**gpsA – Glycerol-3-phosphate dehydrogenase [NAD(P)+], Enterococcus faecalis [Q834C1]**

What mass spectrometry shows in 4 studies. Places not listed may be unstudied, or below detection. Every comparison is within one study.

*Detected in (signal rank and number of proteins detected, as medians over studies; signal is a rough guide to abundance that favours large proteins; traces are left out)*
- cultured cells [no. 620 of 1700 (2 studies, 420 to 820)]
- biofilm (Proteus mirabilis with Enterococcus faecalis) [no. 1400 of 5000 (1 study)]

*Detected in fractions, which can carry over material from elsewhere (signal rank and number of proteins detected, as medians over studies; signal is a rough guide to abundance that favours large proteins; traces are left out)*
- cultured cells, soluble fraction [no. 370 of 1500 (1 study)]